Plasma lipid species in veteran male endurance athletes without atrial fibrillation (rows 1–284 of 568)

Fasting blood plasma was collected from men over 40 who had trained and competed in endurance sports such as rowing, triathlon, cycling and cross-country skiing for more than ten years, and who did not have atrial fibrillation. Lipids were extracted and measured with a targeted panel. The study looked for circulating lipids linked to IGF1–PI3K signalling, including GM3 gangliosides, which can modulate that pathway, after reduced cardiac PI3K in mice was found to promote atrial enlargement, fibrosis and thrombi.

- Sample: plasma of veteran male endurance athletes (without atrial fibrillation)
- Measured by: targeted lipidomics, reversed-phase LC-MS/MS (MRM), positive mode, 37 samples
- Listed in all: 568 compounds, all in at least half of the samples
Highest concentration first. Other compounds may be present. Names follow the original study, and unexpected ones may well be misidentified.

CE 18:2; Cholesterol; CE 18:1; FA 18:1; CE 16:0; PC 16:0_18:2; SM 18:1;O2/16:0; FA 16:0.
FA 18:0; CE 20:4; TG 52:2; TG 52:3; PC 18:0_18:2; PC 16:0_18:1; PC 16:0_20:4; CE 22:6.
CE 18:3; TG 52:4; TG 50:2; LPC 16:0; TG 54:3; TG 50:1; FA 18:2; SM 18:1;O2/24:1.
CE 20:3; SM 40:1;O2; PC 16:0_22:6; CE 16:1; TG 50:3; TG 54:4; PC 16:0_20:3; SM 18:1;O2/24:0.
LPC 18:2; DG 18:1_18:1; PC 18:0_20:4; LPC 18:0; TG 54:5; CE 18:0; TG 52:1; LPC 18:1.
PC 18:1_18:2; TG 48:2; CE 20:5; TG 48:1; TG 54:2; PC 38:5; SM 41:1;O2; PI 18:0_20:4.
TG 54:6; TG 51:0; TG 56:7; SM 36:1;O2; SM 34:1;O2; SM 18:2;O2/24:0; TG 52:5; DG 18:1_18:2.
PC 16:0_20:5; PE P-18:0/20:4; PC 18:0_18:1; SM 18:2;O2/22:0; CE 17:0; TG 56:6; DG 16:0_18:1; SM 38:1;O2.
PC 18:2_18:2; SM 18:2;O2/16:0; PC 18:0_20:3; SM 18:2;O2/18:0; TG 51:2; FA 22:6; SM 18:0;O2/16:0; FA 20:4.
PC 32:1; TG 50:4; SM 17:1;O2/16:0; PE 18:0_20:4; PE P-16:0/20:4; FA 16:1; PC 16:0_16:0; PC 18:1_18:1.
CE 17:1; PI 36:2; PE P-16:0/22:6; PC 18:0_22:6; SM 18:2;O2/23:0; TG 56:8; TG 48:3; CE 14:0.
PE 18:0_18:2; PE 16:0_22:6; SM 39:1;O2; SM 17:1;O2/24:1; PE P-18:1/20:4; PC 16:0_18:3; DG 18:0_18:1; CE 22:5.
SM 16:1;O2/24:1; DG 18:0_22:6; PI 18:0_20:3; TG 54:7; TG 49:1; LPC 20:4; Cer 18:1;O2/24:0; TG 53:2.
SM 18:2;O2/20:0; FA 17:1; DG 16:0_16:0; CE 15:0; TG 48:0; CE 18:2;O; DE 18:2; PE P-18:0/18:2.
PC O-16:0/20:4; PE 16:0_20:4; PC O-38:5; TG 50:0; PE P-18:1/22:6; PE P-18:0/22:6; FA 18:3; FA 17:0.
PE 16:0_18:2; PE 18:0_22:6; FA 16:2; FA 14:0; FA 22:5; PC 38:6; FA 20:3; DG 16:0_18:2.
TG 51:1; PI 18:0_18:1; SM 35:1;O2; PE P-16:0/18:2; PC P-38:5; PC O-34:2; DG 16:1_18:1; PC P-16:0/20:4.
PI 34:1; SM 19:1;O2/24:1; PC P-16:0/18:2; DG 18:1_20:4; TG 58:8; PC 17:0_18:2; PC 18:0_22:5; LPE 18:2.
PC O-34:1; FA 22:4; TG 58:9; SM 43:1;O2; SM 40:3;O2; PC O-18:0/20:4; PC 38:4; TG 54:1.
PC 18:1_22:6; Hex2Cer 18:1;O2/16:0; PE P-18:0/20:5; PE P-18:1/18:2; PE P-16:0/22:5; PC 18:1_20:3; DG 18:2_18:2; Cer 18:1;O2/22:0.
SM 16:1;O2/19:0; FA 20:5; PC 33:2; PC O-40:7; SM 43:2;O2; DG 18:1_18:3; DG 18:0_18:2; FA 15:0.
LPC 20:3; PI 16:0_20:4; PC O-16:0/22:6; Cer 18:1;O2/24:1; PC O-16:0/20:3; Cer 18:1;O2/23:0; PC O-18:1/18:2; PC 14:0_16:0.
LPE 18:0; HexCer 18:1;O2/24:0; DG 18:1_20:3; PE 38:5; LPE 18:1; TG 56:9; LPC 16:1; PE 18:1_18:2.
PE P-17:0/20:4; DG 16:0_16:1; PC 16:0_18:0; CE 22:4; PC 38:2; SM 37:1;O2; CE 20:2; PC 33:1.
PE P-16:0/20:5; LPE 16:0; DG 18:1_22:6; LPC 22:6; PE O-38:5; PE P-18:0/18:1; LPE 20:4; FA 20:2.
TG 58:10; PI 18:0_22:5; PC 17:0_20:4; LPC 17:0; LPI 20:4; PC 32:2; PE 16:0_18:1; PE P-18:1/20:5.
PE 18:0_18:1; HexCer 18:1;O2/24:1; PE P-18:0/22:5; PE P-18:1/18:1; Cer 18:2;O2/24:0; PC 17:0_18:1; PI 38:5; LPC O-16:0.
LPC 15:0; PE O-16:0/20:4; SM 18:2;O2/14:0; PI 18:0_22:6; PE P-16:0/18:1; PC P-16:0/18:1; DE 18:1; LPC 20:5.
PC 16:1_18:2; PE 18:0_20:3; PE 18:1_18:1; DG 18:2_20:4; DG 18:1_20:5; SHexCer 18:1;O2/16:0; CE 20:1; PC P-16:0/20:5.
PE 16:0_20:3; PC 18:0_22:4; HexCer 18:1;O2/22:0; HexCer 18:1;O2/16:0; DE 20:4; PE 18:1_22:6; Hex3Cer 18:1;O2/16:0; PC O-16:0/16:0.
LPC 14:0; PC O-18:0/22:6; SM 18:0;O2/22:0; PC P-36:3; PC O-36:5; PE 18:0_22:5; PE O-16:0/22:6; PC P-16:0/16:0.
PC 15:0_20:3; TG O-52:2; PE P-17:0/22:6; PC P-16:0/22:6; PE P-18:0/20:3; LPC 18:3; LPI 18:2; PE P-18:1/22:5.
CE 16:2; DG 18:1_22:5; GM3 18:1;O2/20:0; TG O-50:1; PC P-17:0/20:4; PC P-18:0/20:4; DG 18:0_20:4; PI 17:0_18:1.
DG 16:0_20:4; PI 16:0_20:3; Cer 16:1;O2/24:0; PC 31:0; SM 44:2;O2; PE O-18:0/20:4; PC 14:0_20:4; PC 15:0_20:4.
PE P-16:0/20:3; LPI 18:0; PC 16:1_20:4; PE P-20:0/20:4; LPC 22:5; SM 38:3;O2; LPI 18:1; SM 41:0;O2.
CE 22:6;O; Cer 19:1;O2/24:0; PS 38:4; LPC O-18:1.